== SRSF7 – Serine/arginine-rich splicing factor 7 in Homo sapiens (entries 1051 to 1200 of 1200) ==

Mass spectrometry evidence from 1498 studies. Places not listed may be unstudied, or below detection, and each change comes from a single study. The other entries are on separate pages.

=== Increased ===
H2O2 (60 min) vs untreated [chromatin fraction of human U2OS cells]: 1.7-fold (n=4)
TNF plus Smac mimetic plus IDN-6556 (3 h) vs untreated [culture supernatant of human U937 cells]: 1.7-fold (n=4)
TNF plus Smac mimetic plus IDN-6556 (7 h) vs untreated [culture supernatant of human U937 cells]: 3-fold (n=4)
IDN-6556 added to TNF plus Smac mimetic (7 h) [culture supernatant of human U937 cells]: 2-fold (n=4)

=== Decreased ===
osteogenic induction for 14 days vs growth medium (day 0), mock control cells [human ASC/TERT1 adipose-derived mesenchymal stem cells carrying an empty vector]: 1.7-fold (n=3)
EBV infection (7 days) vs uninfected [primary B cells isolated from human peripheral blood and cultured]: 1.4-fold (n=3)
EBV infection (14 days) vs uninfected [primary B cells isolated from human peripheral blood and cultured]: 1.4-fold (n=3)
EBV infection (28 days) vs uninfected [primary B cells isolated from human peripheral blood and cultured]: 1.5-fold (n=3)
day 70 vs day 0 of differentiation [human cerebral organoids derived from stem cells]: 1.3-fold (n=4)
day 120 vs day 0 of differentiation [human cerebral organoids derived from stem cells]: 1.4-fold (n=4)
3D bioreactor vs 2D plate culture, supermeres [conditioned medium of human DiFi colorectal cancer cells]: quantified only in Supermere 2D (n=3)
eosinophilic esophagitis vs healthy control [esophageal epithelial biopsies from adults]: 1.5-fold (n=10)
CSC-enriched spheroids in serum-free 3D culture vs adherent parental cells in serum-containing medium [human HCT116 colorectal cancer cells]: 2.7-fold (n=3)
TSPAN3 overexpression vs CD63 overexpression [extracellular vesicles from human HEK-293T cells]: 1.6-fold (n=3)
MG132 vs DMSO in cysteine-free medium [human HEK293T cells]: 1.7-fold (n=4)
day 12 of hepatogenic differentiation vs day 0 undifferentiated [human induced pluripotent stem cells undergoing hepatogenic differentiation]: 1.9-fold (n=4)
day 12 of HC3X differentiation vs day 0 undifferentiated [human induced pluripotent stem cells undergoing hepatogenic differentiation]: 1.9-fold (n=4)
day 20 of HC3X differentiation vs day 0 undifferentiated [human induced pluripotent stem cells undergoing hepatogenic differentiation]: 2.1-fold (n=4)
testosterone, follistatin and myokine cocktail combined vs untreated [human embryonic stem cell-derived skeletal muscle myotubes (GENEA016 line) differentiated in culture]: 1.7-fold (n=3)
follistatin vs untreated [human embryonic stem cell-derived skeletal muscle myotubes (GENEA016 line) differentiated in culture]: 1.5-fold (n=3)
ionizing radiation-induced senescence vs proliferating cells [human hTERT RPE-1 retinal pigment epithelial cells]: 2.3-fold (n=4)
5 uM alpha-amanitin (24 h) vs DMSO control [secretome (conditioned medium) of human Huh-7 cells]: 1.5-fold (n=2)
Ngn2-induced neurons (18 days) vs hiPSCs [human hiPSC-derived Ngn2-induced neurons vs human hiPSCs]: 1.6-fold (n=2)
day 1 vs day 0 of neuronal differentiation [H9 human embryonic stem cells differentiating into induced neurons by NGN2 induction]: 1.3-fold (n=2)
day 2 vs day 0 of neuronal differentiation [H9 human embryonic stem cells differentiating into induced neurons by NGN2 induction]: 1.4-fold (n=2)
day 4 vs day 0 of neuronal differentiation [H9 human embryonic stem cells differentiating into induced neurons by NGN2 induction]: 1.3-fold (n=2)
day 6 vs day 0 of neuronal differentiation [H9 human embryonic stem cells differentiating into induced neurons by NGN2 induction]: 1.4-fold (n=2)
day 8 vs day 0 of neuronal differentiation [H9 human embryonic stem cells differentiating into induced neurons by NGN2 induction]: 1.3-fold (n=2)
day 40 neurons vs undifferentiated iPSCs [human iPSC-derived NGN2-induced glial-free excitatory neurons (igNeurons) differentiated from iPSCs]: 2.3-fold (n=3)
day 60 vs day 5 of maturation, wild type [human iPSC-derived cardiomyocytes]: 2.2-fold (n=3)
iPSC-derived endothelial cells (day 21) vs undifferentiated iPSCs [human iPSC-derived endothelial cells vs human induced pluripotent stem cells]: 3.3-fold (n=3)
day 17 of differentiation vs day 0 [human induced pluripotent stem cells differentiated into keratinocytes in culture]: 1.8-fold (n=5)
day 21 of differentiation vs day 0 iPSCs [human Ff-I01 iPSCs differentiated into hepatocyte-like cells in 2D culture]: 1.8-fold (n=3)
MYLIP knockdown vs non-targeting control [lysosomes isolated by Lyso-IP from human K562 CRISPRi cells (total lysosomal extract)]: 1.6-fold (n=3)
ATP6V1E1 knockdown vs non-targeting control [lysosomes isolated by Lyso-IP from human K562 CRISPRi cells (total lysosomal extract)]: 2.2-fold (n=3)
fibrotic honeycomb airways vs non-fibrotic control airways [airway cells laser-microdissected from human lung tissue sections]: 1.5-fold (n=6)
palbociclib (7 days) vs DMSO, in serum-containing medium [human MDA-MB-231 breast cancer cells]: 2.1-fold (n=2)
palbociclib (7 days) vs DMSO, serum-free medium for the last 24 h [human MDA-MB-231 breast cancer cells]: 1.6-fold (n=3)
3D neurosphere culture vs 2D monolayer culture [iPSC-derived neural stem cells from human donors]: 1.4-fold (n=5)
MEK inhibitor (72 h) vs DMSO [human high-grade serous ovarian cancer cells]: 1.7-fold (n=3)
day 59 duct-like organoids vs day 13 pancreatic progenitors [pancreatic cells differentiated in vitro from human embryonic stem cell line HUES8]: 1.3-fold (n=3)
PC3 prostate cancer cells vs benign RWPE-1 cells, both in MEM [human PC3 prostate cancer cells vs human RWPE-1 benign prostate epithelial cells]: 1.8-fold (n=3)
day 18 vs day 0 of neuronal induction, 2D culture [human ReNcell neural stem cells differentiated into neurons]: 1.4-fold (n=2)
palbociclib alone (enlarged) vs palbociclib plus Torin1 for 6 days [human RPE1 cells arrested in G1 with palbociclib]: 1.3-fold (n=3)
enlarged cells vs contact-inhibited cells, both in palbociclib for 6 days [human RPE1 cells arrested in G1 with palbociclib]: 1.3-fold (n=3)
500 nM decitabine vs untreated [human SKOV3-IP1 ovarian cancer cells]: 1.8-fold (n=3)

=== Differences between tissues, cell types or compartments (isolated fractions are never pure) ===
embryonal carcinoma cells vs foreskin fibroblasts [Homo sapiens]: 1.8-fold higher (n=3)
late vs early endosomes, infected without amphotericin B [Homo sapiens A549 cells]: 1.5-fold lower (n=3)
primary adipocytes vs stromal vascular fraction [Homo sapiens]: 3-fold lower (n=7)
anion exchange early peak vs protein extract [guanidine-HCl extracts of thoracic aortic aneurysm tissue from patients]: 2.5-fold higher (n=3)
anion exchange late peak vs early peak [guanidine-HCl extracts of thoracic aortic aneurysm tissue from patients]: 3.7-fold lower (n=3)
CAF secretome vs colorectal cancer cell secretome [Homo sapiens culture medium]: 1.4-fold lower (n=9)
nucleus vs cytosol, resting cells [Homo sapiens CD4+ T cells]: 6.9-fold higher (n=3)
isolated cerebral vessels vs bulk cortical tissue [cortical brain tissue of healthy adult humans]: 10-fold higher (n=4)
nucleus vs cytoplasm in mock-infected cells [Homo sapiens cultured cells]: 130-fold higher (n=4)
exomeres vs extracellular vesicle pellet, 3D culture [conditioned medium of human DiFi colorectal cancer cells]: quantified only in EV pellet 3D (n=3)
supermeres vs extracellular vesicle pellet, 3D culture [conditioned medium of human DiFi colorectal cancer cells]: quantified only in EV pellet 3D (n=3)
non-vesicular fraction vs small EVs [conditioned medium of human DiFi colorectal cancer cells grown in a 3D hollow-fiber bioreactor]: quantified only in Non-vesicular (n=4)
embryonic stem cells vs foreskin fibroblasts [Homo sapiens]: 2.1-fold higher (n=3)
fibroblastic foci vs IPF alveoli [laser-capture microdissected formalin-fixed lung tissue from humans]: 1.6-fold lower (n=12)
fibroblasts vs iPSCs [Homo sapiens]: 1.6-fold lower (n=3)
foreskin fibroblasts vs H9 embryonic stem cells [Homo sapiens]: 1.9-fold lower (n=3)
foreskin fibroblasts vs HS980 embryonic stem cells [Homo sapiens]: 1.9-fold lower (n=3)
nuclear vs cytoplasmic fraction, mock-infected [Homo sapiens foreskin fibroblasts]: 9.5-fold higher (n=3)
nuclear fraction vs cytoplasmic fraction [Homo sapiens HEK293F cells]: 35-fold higher (n=4)
microsomes vs cell lysate [human HEK293T cells expressing cleavable epitope-tagged REEP5]: 2.2-fold higher (n=3)
microsomes vs cell lysate [human HEK293T cells expressing cleavable epitope-tagged SEC61b]: 2.1-fold higher (n=3)
HT-29 cells vs iPSCs [Homo sapiens]: 1.7-fold lower (n=3)
HUVECs vs iPSCs [Homo sapiens]: 3.7-fold lower (n=3)
neurites vs somata, wild-type ZNF804A [Homo sapiens iPSC-derived cortical neurons]: 2.5-fold lower (n=5)
CD44-negative GLAST-negative oligodendrocyte-like cells vs CD44-positive GLAST-positive astrocyte-like cells [sorted cells of the IDH1-mutant astrocytoma-derived line LGG275 after growth factor withdrawal]: 1.8-fold higher (n=3)
MoVes vs small EVs [extracellular vesicles from human MDA-MB-231 breast cancer cells]: 12-fold lower (n=3)
nucleus vs whole cell input [human neural stem cells]: 4.5-fold higher (n=4)
nucleus vs cytosol [human neural stem cells]: 6.7-fold higher (n=4)
hSYN1::dTomato+ neurons vs SOX2::EGFP+ progenitors at day 40 [Homo sapiens]: 1.3-fold higher (n=3)
stroma vs tumor epithelium [Homo sapiens]: 2.3-fold lower (n=15)
spinal cord vs cerebral cortex [formalin-fixed paraffin-embedded mid-gestation human fetal brain tissue (14-16 gestational weeks)]: 3.3-fold lower (n=6)
small extracellular vesicles vs cell lysate [human SW480 colorectal cancer cells]: quantified only in SW480 lysate (n=3)
small membrane-bound remnants vs cell lysate [human SW480 colorectal cancer cells]: 2.2-fold lower (n=3)
small membrane-bound remnants vs cell lysate [human SW620 colorectal cancer cells]: 2.2-fold lower (n=3)
whole adipose tissue vs stromal vascular fraction [Homo sapiens]: 2.4-fold lower (n=7)

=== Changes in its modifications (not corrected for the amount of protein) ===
S123 phosphorylation (Q16629): vvDD-IL2 vaccinia virus infection vs mock [human PANC-1 pancreatic carcinoma cells]: 1.5-fold higher (n=4)
S163 and/or S165 phosphorylation (Q16629): CT45 siRNA vs control siRNA, untreated [human 59M ovarian cancer cells]: 1.7-fold higher (n=4)
S165 phosphorylation (Q16629): 10% serum (10 min) vs untreated [human HaCaT cells]: 2.7-fold lower (n=4)
S165 phosphorylation (Q16629): brigatinib (2.5 µM, 1 h) vs untreated [human OVCAR-8 ovarian cancer cells]: 3.1-fold higher (n=3)
S171 phosphorylation (Q16629): z-VAD-FMK added to carfilzomib vs carfilzomib alone [human MM.1S multiple myeloma cells]: 2.8-fold lower (n=3)
S171 and/or S173 phosphorylation (Q16629): SCF (8 min) vs untreated [human skin-derived mast cells cultured from skin]: 3-fold higher (n=3)
S171 and/or S173 phosphorylation (Q16629): SCF (30 min) vs untreated [human skin-derived mast cells cultured from skin]: 2.4-fold higher (n=3)
S171 and/or S173 phosphorylation (Q16629): SCF (8 min) vs untreated [human skin-derived mast cells cultured from foreskin tissue]: 3-fold higher (n=3)
S171 and/or S173 phosphorylation (Q16629): SCF (30 min) vs untreated [human skin-derived mast cells cultured from foreskin tissue]: 2.4-fold higher (n=3)
S175 phosphorylation (Q16629): SCF (8 min) vs untreated [human skin-derived mast cells cultured from skin]: quantified only in SCF 8 min (n=3)
S175 phosphorylation (Q16629): SCF (30 min) vs untreated [human skin-derived mast cells cultured from skin]: quantified only in SCF 30 min (n=3)
S175 phosphorylation (Q16629): SCF (8 min) vs untreated [human skin-derived mast cells cultured from foreskin tissue]: quantified only in SCF 8 min (n=3)
S175 phosphorylation (Q16629): SCF (30 min) vs untreated [human skin-derived mast cells cultured from foreskin tissue]: quantified only in SCF 30 min (n=3)
S179 phosphorylation (Q16629): MRTX1257 (24 h) vs DMSO [human MIA PaCa-2 pancreatic cancer cells]: 2-fold higher (n=4)
S179 phosphorylation (Q16629): MRTX1257 (72 h) vs DMSO [human SW837 colorectal cancer cells]: 9.6-fold higher (n=4)
S183 phosphorylation (Q16629): vvDD-IL2 vaccinia virus infection vs mock [human PANC-1 pancreatic carcinoma cells]: 1.4-fold higher (n=4)
S192 phosphorylation (Q16629): VEGFA (15 min) vs untreated [human coronary artery endothelial cells in culture]: 2.8-fold lower (n=4)
S192 phosphorylation (Q16629): MRTX1257 (24 h) vs DMSO [human NCI-H358 lung cancer cells]: 1.5-fold higher (n=4)
S192 phosphorylation (Q16629): activation for 15 min vs unstimulated [human Jurkat T cells]: 2.3-fold higher (n=3)
S192 phosphorylation (Q16629): ARS-1620 (24 h) vs DMSO [human MIA PaCa-2 pancreatic cancer cells grown in 3D ultra-low adherence culture]: 5.6-fold higher (n=3)
S192 phosphorylation (Q16629): MRTX1257 (24 h) vs DMSO [human MIA PaCa-2 pancreatic cancer cells]: 2-fold higher (n=4)
S192 phosphorylation (Q16629): z-VAD-FMK added to carfilzomib vs carfilzomib alone [human MM.1S multiple myeloma cells]: 5.8-fold lower (n=3)
S192 phosphorylation (Q16629): cisplatin for 24 h vs untreated, V5 control cells [human OVCAR5 ovarian cancer cells]: 3.3-fold higher (n=4)
S192 phosphorylation (Q16629): cisplatin for 24 h vs untreated, V5-CT45 cells [human OVCAR5 ovarian cancer cells]: 3.1-fold higher (n=4)
S192 phosphorylation (Q16629): okadaic acid vs untreated [human retinal pigment epithelial cells]: 2.1-fold lower (n=3)
S192 phosphorylation (Q16629): 8 days vs 0 min of differentiation [human pluripotent stem cells differentiating into cerebral organoids]: 1.6-fold lower (n=4)
S192 phosphorylation (Q16629): LB-100 (4 µM, 12 h) vs untreated [human SW-480 colorectal adenocarcinoma cells]: 1.7-fold lower (n=4)
S192 phosphorylation (Q16629): MRTX1257 (72 h) vs DMSO [human SW837 colorectal cancer cells]: 2.8-fold higher (n=4)
S192 and/or S194 phosphorylation (Q16629): doxycycline-induced KRAS G12D vs vehicle [human iPSC-derived alveolar epithelial type 2 cells carrying doxycycline-inducible KRAS G12D]: 1.4-fold lower (n=4)
S194 phosphorylation (Q16629): cisplatin for 24 h vs untreated, V5 control cells [human OVCAR5 ovarian cancer cells]: 2.6-fold higher (n=4)
S194 phosphorylation (Q16629): cisplatin for 24 h vs untreated, V5-CT45 cells [human OVCAR5 ovarian cancer cells]: 3.4-fold higher (n=4)
S194 phosphorylation (Q16629): 1 day vs 0 min of differentiation [human pluripotent stem cells differentiating into cerebral organoids]: 1.4-fold lower (n=4)
S194 phosphorylation (Q16629): 8 days vs 0 min of differentiation [human pluripotent stem cells differentiating into cerebral organoids]: 1.4-fold lower (n=4)
S196 phosphorylation (Q16629): cisplatin for 24 h vs untreated, V5-CT45 cells [human OVCAR5 ovarian cancer cells]: 3.3-fold higher (n=4)
S196 phosphorylation (Q16629): okadaic acid vs untreated [human retinal pigment epithelial cells]: 2.2-fold lower (n=3)
S202 and/or S208 and/or S209 phosphorylation (Q16629): vvDD-IL2 vaccinia virus infection vs mock [human PANC-1 pancreatic carcinoma cells]: 1.6-fold higher (n=4)
S204 phosphorylation (Q16629): vvDD-IL2 vaccinia virus infection vs mock [human PANC-1 pancreatic carcinoma cells]: 1.4-fold higher (n=4)
S213 and/or S215 and/or S217 phosphorylation (Q16629): vvDD-IL2 vaccinia virus infection vs mock [human PANC-1 pancreatic carcinoma cells]: 1.4-fold higher (n=4)
S221 phosphorylation (Q16629): vvDD-IL2 vaccinia virus infection vs mock [human PANC-1 pancreatic carcinoma cells]: 1.6-fold higher (n=4)
S221 phosphorylation (Q16629): 4 days vs 0 min of differentiation [human pluripotent stem cells differentiating into cerebral organoids]: 2-fold lower (n=4)
S223 phosphorylation (Q16629): 1 day vs 0 min of differentiation [human pluripotent stem cells differentiating into cerebral organoids]: 1.4-fold lower (n=4)
S223 phosphorylation (Q16629): 8 days vs 0 min of differentiation [human pluripotent stem cells differentiating into cerebral organoids]: 1.3-fold lower (n=4)
S223 phosphorylation (Q16629): MRTX1257 (72 h) vs DMSO [human SW837 colorectal cancer cells]: 4.6-fold higher (n=4)
S227 phosphorylation (Q16629): nifedipine vs DMSO control [human cardiac organoids derived from pluripotent stem cells in culture]: 4-fold higher (n=4)
S227 phosphorylation (Q16629): brigatinib (2.5 µM, 1 h) vs untreated [human OVCAR-8 ovarian cancer cells]: 2.4-fold higher (n=3)
S227 phosphorylation (Q16629): vvDD-IL2 vaccinia virus infection vs mock [human PANC-1 pancreatic carcinoma cells]: 1.6-fold higher (n=4)
S227 phosphorylation (Q16629): 1 day vs 0 min of differentiation [human pluripotent stem cells differentiating into cerebral organoids]: 1.4-fold lower (n=4)
S227 phosphorylation (Q16629): 4 days vs 0 min of differentiation [human pluripotent stem cells differentiating into cerebral organoids]: 2.4-fold lower (n=4)
S227 phosphorylation (Q16629): 8 days vs 0 min of differentiation [human pluripotent stem cells differentiating into cerebral organoids]: 1.9-fold lower (n=4)
S227 phosphorylation (Q16629): MRTX1257 (24 h) vs DMSO [human SW837 colorectal cancer cells]: 2.1-fold higher (n=4)
S227 phosphorylation (Q16629): MRTX1257 (72 h) vs DMSO [human SW837 colorectal cancer cells]: 2.7-fold higher (n=4)
S231 phosphorylation (Q16629): cisplatin for 24 h vs untreated, V5 control cells [human OVCAR5 ovarian cancer cells]: 5-fold higher (n=4)
S231 phosphorylation (Q16629): cisplatin for 24 h vs untreated, V5-CT45 cells [human OVCAR5 ovarian cancer cells]: 5.7-fold higher (n=4)
S231 phosphorylation (Q16629): MRTX1257 (72 h) vs DMSO [human SW837 colorectal cancer cells]: 3.8-fold higher (n=4)
S231 and/or S233 phosphorylation (Q16629): activation for 15 min vs unstimulated [human Jurkat T cells]: 5.2-fold higher (n=3)
S231 and/or S233 phosphorylation (Q16629): activation for 6 h vs unstimulated [human Jurkat T cells]: 11-fold higher (n=3)
S231 and/or S233 phosphorylation (Q16629): activation for 18 h vs unstimulated [human Jurkat T cells]: 5.4-fold higher (n=3)
S233 phosphorylation (Q16629): ARS-1620 (24 h) vs DMSO [human MIA PaCa-2 pancreatic cancer cells grown in 3D ultra-low adherence culture]: 5.2-fold higher (n=3)
S233 phosphorylation (Q16629): z-VAD-FMK added to carfilzomib vs carfilzomib alone [human MM.1S multiple myeloma cells]: 5.2-fold lower (n=3)
S233 phosphorylation (Q16629): cisplatin for 24 h vs untreated, V5 control cells [human OVCAR5 ovarian cancer cells]: 3.7-fold higher (n=4)
S233 phosphorylation (Q16629): cisplatin for 24 h vs untreated, V5-CT45 cells [human OVCAR5 ovarian cancer cells]: 4.5-fold higher (n=4)
S233 phosphorylation (Q16629): SCF (8 min) vs untreated [human skin-derived mast cells cultured from skin]: 2.3-fold lower (n=3)
S233 phosphorylation (Q16629): SCF (30 min) vs untreated [human skin-derived mast cells cultured from skin]: 3.4-fold lower (n=3)
S233 phosphorylation (Q16629): SCF (8 min) vs untreated [human skin-derived mast cells cultured from foreskin tissue]: 2.3-fold lower (n=3)
S233 phosphorylation (Q16629): SCF (30 min) vs untreated [human skin-derived mast cells cultured from foreskin tissue]: 3.4-fold lower (n=3)
S233 phosphorylation (Q16629): MRTX1257 (24 h) vs DMSO [human SW837 colorectal cancer cells]: 1.9-fold higher (n=4)
S233 phosphorylation (Q16629): MRTX1257 (72 h) vs DMSO [human SW837 colorectal cancer cells]: 2-fold higher (n=4)
S32 phosphorylation (Q16629): DYRK1B-SFB overexpression (doxycycline, 36 h) vs DYRK1B control line [human RPE1 epithelial cells]: 1.6-fold higher (n=2)
Y14 phosphotyrosine (Q16629): ETC-159 (56 h) vs vehicle [orthotopic xenograft tumours of human HPAF-II pancreatic cancer cells in NSG mice]: 1.6-fold lower (n=5)